HMGA2 – High mobility group protein HMGI-C in Homo sapiens [P52926] (entries 1 to 299 of 598)

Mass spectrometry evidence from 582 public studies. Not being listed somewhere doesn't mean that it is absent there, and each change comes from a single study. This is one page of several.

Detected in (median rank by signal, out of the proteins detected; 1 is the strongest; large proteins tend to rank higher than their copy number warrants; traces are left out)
  telencephalic organoids | #11 of 5900 (1 study)
  neurons | #32 of 5800 (1 study)
  double-positive cells | #34 of 5800 (1 study)
  kidney organoids | #50 of 3800 (2 studies, 34 to 67)
  Huh7 cells (Homo sapiens with Dengue virus) | #47 of 1800 (1 study)
  Huh7 cells (Homo sapiens with Zika virus) | #66 of 1800 (1 study)
  brain organoids (Homo sapiens with Oropouche virus) | #140 of 5200 (1 study)
  Huh7 cells (Homo sapiens with Poliovirus) | #100 of 1800 (1 study)
  LPS141 cells | #210 of 6600 (1 study)
  RD cells | #270 of 7700 (2 studies, 140 to 390)
  frontal lobe | #180 of 3000 (1 study)
  MD55A3 cells | #370 of 7700 (1 study)
  H1688 cells | #210 of 2200 (1 study)
  EA.hy926 cells | #420 of 7900 (2 studies, 230 to 610)
  Huh7 cells (Homo sapiens with MERS coronavirus) | #410 of 6900 (1 study)
  aortic smooth muscle cells | #360 of 5300 (1 study)
  brainstem organoids | #280 of 3000 (1 study)
  neural stem cell spheroids | #260 of 2600 (1 study)
  A2780 cells | #400 of 6100 (4 studies, 320 to 520)
  NLF cells | #310 of 3600 (1 study)
  iPSC-derived neural cells | #480 of 8300 (1 study)
  amniotic fluid cells | #290 of 2700 (1 study)
  cardiac organoids | #420 of 5200 (2 studies, 280 to 560)
  TIG-3 cells | #480 of 6700 (1 study)
  NT2 cells | #460 of 6100 (2 studies, 71 to 860)
  HSC-6 cells | #370 of 3200 (1 study)
  N/TERT-1 keratinocytes | #540 of 6900 (1 study)
  SCC-25 cells | #380 of 3300 (1 study)
  TEX cells | #560 of 6800 (1 study)
  OV231 cells | #600 of 7200 (1 study)
  neural progenitor cells | #600 of 6500 (4 studies, 9 to 830)
  JHOC-5 cells | #650 of 6900 (2 studies, 350 to 950)
  QBI-293 cells | #660 of 7000 (1 study)
  thyroid gland | #500 of 4000 (3 studies, 71 to 2500)
  iPSC-derived cardioids | #560 of 4600 (1 study)
  HK-2 cells (Homo sapiens with Severe acute respiratory syndrome coronavirus 2) | #560 of 4300 (1 study)
  Panc-1 cells | #730 of 6600 (5 studies, 630 to 2100)
  cytotrophoblast progenitor cells | #490 of 2900 (1 study)
  RCC4 cells | #720 of 6300 (1 study)
  proximal tubular epithelial cells | #730 of 6400 (1 study)
  limbal epithelial stem cells | #600 of 4100 (1 study)
  brain endothelial cells | #880 of 8500 (1 study)
  C3A cells | #580 of 3400 (1 study)
  SK-HEP-1 cells | #600 of 3600 (1 study)
  microglia | #860 of 7200 (1 study)
  metastatic pancreatic ductal adenocarcinoma tumor | #860 of 7000 (1 study)
  kidney endothelial cells | #970 of 8500 (1 study)
  iPSC-derived neuronal cells | #920 of 7600 (1 study)
  Flp-In T-REx 293 cells | #960 of 8300 (1 study)
  ventricular zone | #550 of 2600 (1 study)
  blood outgrowth endothelial cells | #1000 of 8300 (1 study)
  DAOY cells | #920 of 7000 (1 study)
  Huh7 cells (Homo sapiens with SARS coronavirus) | #890 of 6500 (1 study)
  EGI-1 cells | #860 of 5800 (1 study)
  endothelial colony forming cells | #1000 of 8300 (1 study)
  HT-1080 cells | #780 of 4600 (4 studies, 370 to 1900)
  lung endothelial cells | #1100 of 8500 (1 study)
  HUVEC | #980 of 6500 (5 studies, 640 to 3000)
  Huh7 cells | #1000 of 7300 (10 studies, middle half 640 to 1600)
  iPSC-derived cardiac cells | #1000 of 6800 (1 study)
  WM-266-4 cells | #640 of 2500 (1 study)
  cerebral organoids | #930 of 5100 (6 studies, 340 to 2600)
  CuFi-5 cells | #790 of 3700 (1 study)
  BxPC-3 cells | #750 of 3300 (3 studies, 740 to 1200)
  cancer cell lines | #1100 of 7300 (1 study)
  lung microvascular endothelial cells | #900 of 4600 (1 study)
  A375R cells | #1000 of 5600 (1 study)
  ovarian clear cell carcinoma cells | #1100 of 6100 (1 study)
  embryonic stem cells | #1200 of 7200 (5 studies, 510 to 3700)
  Caki-1 cells | #660 of 2300 (2 studies, 580 to 740)
  low-grade serous ovarian carcinoma cell lines | #1000 of 5500 (1 study)
  HPDE cells | #700 of 2500 (1 study)
  iPSC-derived neural stem cells | #540 of 1500 (1 study)
  iPSC-derived astrocytes | #1200 of 6800 (3 studies, 150 to 3000)
  DKFZ-BT40 cells | #1100 of 5600 (1 study)
  HEK293 Flp-In cells | #1400 of 8400 (1 study)
  podocytes | #770 of 2700 (2 studies, 670 to 880)
  fibroblasts (Homo sapiens with Human betaherpesvirus 5) | #1300 of 6900 (1 study)
  K029A cells | #1200 of 6300 (1 study)
  RMG-1 cells | #780 of 2500 (1 study)
  SK-N-SH cells (Homo sapiens with Severe acute respiratory syndrome coronavirus 2) | #1100 of 4600 (1 study)
  epidermis of skin equivalent | #940 of 3700 (1 study)
  embryoid bodies | #1300 of 7200 (1 study)
  BEAS-2B cells | #820 of 2600 (1 study)
  HepG2 cells | #1300 of 6200 (19 studies, middle half 560 to 1700)
  IGROV1 cells | #1200 of 5200 (1 study)
  BT40 cells | #1100 of 4600 (1 study)
  midbrain organoids | #1300 of 6300 (1 study)
  iPSC-derived neurons | #1300 of 6600 (3 studies, 740 to 1500)
  bronchial epithelial cells | #1000 of 3700 (3 studies, 670 to 2200)
  hTERT RPE-1 cells | #1400 of 7100 (3 studies, 880 to 2400)
  A375 cells | #1300 of 5900 (12 studies, middle half 1100 to 1600)
  cardiac endothelial cells | #1500 of 8400 (1 study)
  stem cell-derived islets | #1200 of 4700 (1 study)
  bronchial epithelial cells (Homo sapiens with Severe acute respiratory syndrome-related coronavirus) | #1300 of 5400 (1 study)
  iPSC-derived cardiomyocytes | #1200 of 4600 (6 studies, 380 to 1700)
  T-REx-293 cells | #1600 of 8900 (1 study)
  bronchial epithelial cells (Homo sapiens with Severe acute respiratory syndrome coronavirus 2) | #1300 of 5400 (1 study)
  colon cancer cells | #1400 of 6100 (1 study)
  pancreatic duct-like organoids | #1300 of 5200 (2 studies, 810 to 1700)
  Hs 578T cells | #1400 of 5800 (1 study)
  cortical organoids | #1300 of 4800 (3 studies, 340 to 3300)
  U-87 MG cells | #1600 of 7400 (3 studies, 1300 to 1600)
  H1299 cells | #1600 of 7300 (3 studies, 650 to 1600)
  BPH1 cells | #740 of 1600 (1 study)
  aortic endothelial cells | #1700 of 8600 (1 study)
  cortical plate | #950 of 2600 (1 study)
  skeletal muscle organoids | #570 of 920 (1 study)
  intracellular in epithelial cells (Pseudomonas aeruginosa with Homo sapiens) | #1200 of 4200 (1 study)
  OE33 cells | #1300 of 4600 (2 studies, 1100 to 1500)
  ChiPS4 cells | #1200 of 3900 (1 study)
  stem cell-derived cerebral organoids | #1400 of 5600 (1 study)
  SK-MEL-2 cells | #1600 of 6600 (1 study)
  AC16 cells (Homo sapiens with Severe acute respiratory syndrome coronavirus 2) | #1300 of 4400 (1 study)
  1321N1 cells | #2100 of 11000 (1 study)
  SNU-C5 cells (Homo sapiens with Escherichia coli) | #1900 of 9100 (1 study)
  iPSC-derived midbrain dopaminergic neurons | #1600 of 6800 (2 studies, 290 to 3000)
  Caki-2 cells | #910 of 2100 (2 studies, 480 to 1300)
  HCCLM3 cells | #1500 of 5800 (1 study)
  intestinal organoid monolayers (Homo sapiens with microbial community) | #1600 of 6300 (1 study)
  PSN1 cells | #1900 of 8900 (1 study)
  Huh7 xenograft tumor (Homo sapiens with Mus musculus) | #1300 of 4400 (1 study)
  oral squamous cell carcinoma tissue | #840 of 1700 (1 study)
  umbilical vein endothelial cells | #1300 of 4100 (6 studies, 490 to 1700)
  JSQ-3 cells | #1200 of 3300 (1 study)
  iPSC-derived neural stem cells (Homo sapiens with Dengue virus) | #800 of 1500 (1 study)
  pericytes (Homo sapiens with Severe acute respiratory syndrome coronavirus 2) | #1700 of 6500 (1 study)
  cultured breast cell line | #1700 of 6900 (1 study)
  SNU-C5 cells | #1900 of 8000 (1 study)
  SUIT-2.028 cells | #880 of 1700 (1 study)
  MRC-5 cells | #1000 of 2400 (2 studies, 280 to 1800)
  HGEK-16 gingival keratinocytes (Homo sapiens with Aggregatibacter actinomycetemcomitans) | #1200 of 3300 (1 study)
  HD-MB03 cells | #1400 of 4300 (2 studies, 1300 to 1500)
  HEK293 cells | #1800 of 6800 (30 studies, middle half 1300 to 2500)
  pancreatic ductal adenocarcinoma cells | #820 of 1400 (1 study)
  iPSC-derived neural stem cells (Homo sapiens with Zika virus) | #840 of 1500 (1 study)
  mesenchymal stem cells | #1300 of 3300 (3 studies, 1200 to 1600)
  TT cells | #2000 of 8100 (1 study)
  SK-MEL-28 cells | #1800 of 7000 (2 studies, 650 to 3000)
  OVCAR-3 cells | #2100 of 8700 (2 studies, 1700 to 2400)
  synovial fibroblasts | #1000 of 2200 (1 study)
  iPSC-derived podocytes | #1300 of 3400 (1 study)
  HFF-1 cells (Homo sapiens with Monkeypox virus) | #1200 of 3000 (1 study)
  OKF6/TERT1 cells | #1500 of 4100 (1 study)
  HGEK-16 gingival keratinocytes (Homo sapiens with Aggregatibacter aphrophilus) | #1300 of 3300 (1 study)
  KYSE-270 cells | #2100 of 8300 (1 study)
  induced neurons | #1900 of 7000 (4 studies, 580 to 3400)
  dermal fibroblasts | #1800 of 6200 (4 studies, 1400 to 2300)
  EBC-1 cells | #1600 of 5000 (2 studies, 1500 to 1700)
  cortical neurons | #1100 of 2200 (1 study)
  liver endothelial cells | #2200 of 8400 (1 study)
  pancreatic cancer cells | #1700 of 5100 (2 studies, 100 to 3300)
  induced pluripotent stem cells | #2000 of 7000 (12 studies, middle half 780 to 2700)
  SW1990 cells | #2000 of 7000 (1 study)
  ACHN cells | #1400 of 3400 (1 study)
  ERα-CALUX cells | #1600 of 4700 (1 study)
  AsPC-1 cells | #1500 of 4000 (3 studies, 1200 to 2100)
  HGEK-16 gingival keratinocytes | #1300 of 3100 (1 study)
  HCT116 cells | #1800 of 5900 (26 studies, middle half 1400 to 2600)
  RH36 cells | #1600 of 4300 (1 study)
  T24 cells | #2100 of 7700 (2 studies, 1100 to 3100)
  ECRF24 cells | #1400 of 3300 (1 study)
  HFF-1 cells | #1700 of 4700 (4 studies, 690 to 2200)
  Flp-In 293 cells | #2100 of 7700 (1 study)
  alveolar type 2 epithelial cells | #1300 of 2600 (1 study)
  dermal microvascular endothelial cells | #2000 of 6500 (1 study)
  Caco-2 cells | #1700 of 4900 (2 studies, 1300 to 2200)
  foreskin fibroblasts | #1400 of 3000 (3 studies, 940 to 3700)
  astrocytes (Homo sapiens with Severe acute respiratory syndrome coronavirus 2) | #1900 of 5600 (1 study)
  astrocytes (Homo sapiens with Human immunodeficiency virus 1 with Severe acute respiratory syndrome coronavirus 2) | #1900 of 5600 (1 study)
  U2OS cells | #1700 of 4600 (8 studies, middle half 1300 to 2500)
  HFFF-TERT fibroblasts (Homo sapiens with human cytomegalovirus) | #2200 of 7300 (1 study)
  NCI-H23 cells | #1900 of 5400 (2 studies, 880 to 2900)
  pericytes (Homo sapiens with Human immunodeficiency virus 1 with Severe acute respiratory syndrome coronavirus 2) | #2100 of 6500 (1 study)
  MelJuso cells | #1500 of 3400 (1 study)
  3D bone model | #1500 of 3300 (1 study)
  PC-3 cells | #2300 of 7500 (3 studies, 1500 to 3300)
  HGEK-16 gingival keratinocytes (Homo sapiens with Aggregatibacter aphrophilus with Aggregatibacter actinomycetemcomitans) | #1500 of 3300 (1 study)
  CHLA-266 cells | #1400 of 2700 (1 study)
  colorectal cancer organoids | #2100 of 6300 (2 studies, 2100 to 2200)
  CFPAC-1 cells | #1300 of 2300 (1 study)
  GAMG cells | #2300 of 7400 (1 study)
  skeletal muscle myotubes | #1600 of 3400 (2 studies, 1100 to 2200)
  HPAF-II cells | #1400 of 2700 (3 studies, 980 to 1700)
  Calu-3 cells | #2400 of 7400 (2 studies, 1400 to 3300)
  nasal epithelium ALI culture (Homo sapiens with Severe acute respiratory syndrome coronavirus 2) | #1800 of 4300 (1 study)
  H9 embryonic stem cells | #1900 of 4600 (1 study)
  MKN45 cells | #1400 of 2400 (1 study)
  lentoid bodies | #2600 of 8700 (1 study)
  HAP1 cells | #2300 of 7100 (10 studies, middle half 1800 to 2700)
  myospheres | #1400 of 2500 (1 study)
  coronary artery endothelial cells | #1700 of 3900 (2 studies, 1700 to 1800)
  SK-N-SH cells | #1600 of 3300 (1 study)
  NIH:OVCAR-3 cells | #2000 of 4900 (1 study)
  143B cells | #1900 of 4500 (1 study)
  neural stem cells | #2600 of 8400 (2 studies, 660 to 4500)
  nasal epithelium ALI culture | #1900 of 4300 (1 study)
  HEK293T cells | #2100 of 5600 (27 studies, middle half 1400 to 3300)
  SupT1 cells | #1400 of 2300 (1 study)
  kidney tubular epithelial cells | #2700 of 9200 (1 study)
  tumor | #2200 of 6200 (1 study)
  brain microvascular endothelial cells | #2000 of 4700 (4 studies, 400 to 2000)
  SK-MEL-147 cells | #2600 of 8000 (1 study)
  SK-N-SH cells (Homo sapiens with West Nile virus) | #1600 of 3200 (1 study)
  colon organoids | #2400 of 6800 (1 study)
  hESC-derived organoids | #2500 of 7200 (1 study)
  iPSC-derived macrophages | #2000 of 4500 (4 studies, 930 to 4400)
  IMR-90 cells | #2500 of 7500 (1 study)
  RD cells (Homo sapiens with Enterovirus A71) | #1500 of 2600 (1 study)
  gastric cancer cell lines | #2500 of 7500 (1 study)
  MCF10A cells | #2400 of 6800 (4 studies, 1900 to 4000)
  HFF-1 cells (Homo sapiens with Human betaherpesvirus 5) | #2100 of 5100 (1 study)
  ABC-1 cells | #1700 of 3300 (1 study)
  mammary epithelial and breast cancer cell lines | #1900 of 4300 (1 study)
  skin fibroblasts | #2100 of 5100 (4 studies, 1900 to 2800)
  SK-N-SH cells (Homo sapiens with Japanese encephalitis virus) | #1700 of 3200 (1 study)
  luminal progenitor cells | #2300 of 5800 (1 study)
  myoblasts | #1700 of 3400 (1 study)
  iPSC-derived myoblasts | #2300 of 5700 (1 study)
  KBM-7 cells | #2600 of 7500 (1 study)
  HFFF-TERT fibroblasts (Homo sapiens with Vaccinia virus) | #2500 of 6900 (2 studies, 2400 to 2700)
  HFFF-TERT fibroblasts | #2500 of 6900 (2 studies, 2500 to 2600)
  HepAD38 cells | #2000 of 4400 (1 study)
  HFFF2 cells | #2500 of 6700 (1 study)
  myoblasts (Homo sapiens with Zika virus) | #1800 of 3300 (1 study)
  C-28/I2 cells | #1900 of 3800 (1 study)
  2102Ep cells | #1800 of 3200 (1 study)
  WI-38 cells | #1600 of 2500 (1 study)
  iPSC-derived retinal pigment epithelium | #2700 of 7600 (1 study)
  HT-29 cells | #2900 of 8600 (2 studies, 1800 to 4000)
  cholangiocytes | #2700 of 7500 (1 study)
  ovarian tumor | #2700 of 7300 (1 study)
  RKO cells | #2500 of 6100 (6 studies, 1600 to 4600)
  RPE1 cells | #2300 of 5100 (2 studies, 2000 to 2600)
  iPSC-derived cardiomyocyte differentiation culture | #2100 of 4400 (1 study)
  pericytes | #2600 of 6500 (1 study)
  WM239A cells | #2800 of 7200 (1 study)
  A673 cells | #2500 of 5900 (2 studies, 2200 to 2900)
  NCI-H1568 cells | #2800 of 7200 (1 study)
  PL45 cells | #1600 of 2500 (1 study)
  MDA-MB-231 cells | #2300 of 4900 (20 studies, middle half 1800 to 3000)
  SQ20B cells | #1900 of 3200 (1 study)
  H1792 cells | #1800 of 2900 (1 study)
  SU.86.86 cells | #3000 of 7900 (1 study)
  Huh7 cells (Homo sapiens with Severe acute respiratory syndrome coronavirus 2) | #2600 of 5900 (2 studies, 2400 to 2700)
  keratinocytes | #2300 of 4600 (2 studies, 2200 to 2400)
  RPTEC/TERT1 cells | #2000 of 3300 (2 studies, 1400 to 2500)
  fibroblasts | #2900 of 7300 (3 studies, 1100 to 3700)
  A431 cells | #2700 of 6200 (4 studies, 1300 to 3100)
  A549 cells | #2900 of 7100 (10 studies, middle half 1900 to 4000)
  fibroblasts (Homo sapiens with Murine respirovirus) | #3000 of 7300 (1 study)
  SW620 cells | #3000 of 7200 (2 studies, 2500 to 3400)
  iPSC-derived dopaminergic neurons | #3300 of 8800 (1 study)
  THP-1 macrophages | #2600 of 5600 (4 studies, 830 to 4600)
  internal thoracic artery endothelial cells | #1900 of 3000 (1 study)
  coronary artery smooth muscle cells | #2100 of 3600 (2 studies, 2100 to 2200)
  SNU-423 cells | #2900 of 6600 (1 study)
  SW480 cells | #3200 of 7900 (5 studies, 810 to 4500)
  iPSC-derived midbrain progenitor cells | #3000 of 6700 (1 study)
  cardiac fibroblasts | #2300 of 3900 (1 study)
  mobilized peripheral blood CD34+ cells | #3300 of 8300 (1 study)
  A549 cells (Homo sapiens with Severe acute respiratory syndrome coronavirus 2) | #2800 of 6000 (2 studies, 1400 to 4300)
  Calu-3 cells (Homo sapiens with Severe acute respiratory syndrome coronavirus 2) | #3200 of 7400 (3 studies, 1400 to 3600)
  WPMY-1 cells | #2000 of 3100 (1 study)
  pluripotent stem cells | #2800 of 5600 (1 study)
  bone marrow mesenchymal stem cells | #3100 of 7100 (1 study)
  iPS cells | #2200 of 3400 (5 studies, 700 to 2400)
  NT2-D1 cells | #2600 of 4800 (1 study)
  HFFF-TERT fibroblasts (Homo sapiens with Human betaherpesvirus 5) | #3200 of 7000 (2 studies, 2300 to 4100)
  HaCaT cells | #3500 of 8400 (3 studies, 3500 to 4000)
  Ewing sarcoma xenograft tumors (Homo sapiens with Mus musculus) | #2900 of 5600 (1 study)
  induced hepatocytes | #3000 of 5900 (1 study)
  Caco-2 cells (Homo sapiens with Severe acute respiratory syndrome coronavirus 2) | #2700 of 4700 (2 studies, 2100 to 3200)
  lung tumor | #3200 of 6800 (2 studies, 1900 to 4500)
  1BR3-hTERT cells | #3400 of 7400 (1 study)
  ARPE-19 cells | #3600 of 8300 (1 study)
  fibroblasts (Homo sapiens with human cytomegalovirus) | #3200 of 6600 (1 study)
  BLM cells | #3500 of 7700 (1 study)
  osteosarcoma cells | #3300 of 7100 (1 study)
  valve interstitial cells | #3400 of 7600 (1 study)
  HL-60 cells | #3000 of 5900 (1 study)
  N/TERT keratinocytes | #2700 of 4700 (1 study)
  A549 cells (Homo sapiens with Influenza A virus) | #3700 of 8600 (1 study)
  HPNE cells | #2800 of 4900 (1 study)
  OVCAR-8 cells | #3200 of 6300 (2 studies, 3100 to 3200)
  HaCaT cells (Homo sapiens with Human alphaherpesvirus 1) | #3300 of 6600 (1 study)
  HUVEC-CS cells | #3100 of 5900 (1 study)
  ES-2 cells | #2800 of 4800 (1 study)
  H441 cells | #3600 of 7700 (2 studies, 3500 to 3700)
  cultured cancer cells | #3800 of 8300 (1 study)
  Ishikawa cells | #3400 of 6800 (1 study)
  breast | #3200 of 5900 (1 study)
  KURAMOCHI cells | #3000 of 5100 (1 study)
  Hep3B2.1-7 cells | #3400 of 6600 (1 study)
  iPSC-derived astrocytes (Homo sapiens with JC polyomavirus) | #3700 of 7600 (1 study)
  VL-17A cells | #3400 of 6100 (1 study)
  PEO1 cells | #3400 of 6300 (1 study)
  astrocytes | #3200 of 5600 (1 study)
  A549-ACE2 cells (Homo sapiens with Severe acute respiratory syndrome-related coronavirus) | #3500 of 5700 (1 study)